Title: Putative ATP-dependent zinc protease domain-containing protein (PP_2332), Pseudomonas putida

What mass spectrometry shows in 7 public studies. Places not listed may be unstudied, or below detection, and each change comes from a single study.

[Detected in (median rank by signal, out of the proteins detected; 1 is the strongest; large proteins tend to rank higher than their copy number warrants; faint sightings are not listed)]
• cultured cells; no. 1300 of 2600 (5 studies, 1100 to 1700)

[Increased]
• p-coumarate added to D-alanine and L-malate vs D-alanine and L-malate alone [engineered Pseudomonas putida KT2440 strain grown in M9 minimal medium]: 2.2× (n=3)
• CRISPRi PP_0368+PP_0751+PP_0812 vs control strain [Pseudomonas putida KT2440 CRISPRi strains engineered for isoprenol production]: 2.7× (n=3)
• CRISPRi PP_0368+PP_0812+PP_0814 vs control strain [Pseudomonas putida KT2440 CRISPRi strains engineered for isoprenol production]: 3.4× (n=3)
• CRISPRi PP_0812+PP_0813+PP_0814 vs control strain [Pseudomonas putida KT2440 CRISPRi strains engineered for isoprenol production]: 2.2× (n=3)